**Danio rerio npm3 Nucleophosmin/nucleoplasmin, 3**

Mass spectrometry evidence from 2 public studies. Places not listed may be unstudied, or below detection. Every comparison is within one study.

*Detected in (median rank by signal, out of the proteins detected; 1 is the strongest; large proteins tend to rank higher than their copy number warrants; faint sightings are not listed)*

larval trunk  no. 2300 of 6800 (1 study)
PAC2 cells  no. 4200 of 6400 (1 study)

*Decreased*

day 18 (early stationary phase) vs day 7 (mid-exponential phase) [zebrafish PAC2 embryonic cell line cultured cells]: 2.3-fold (n=3)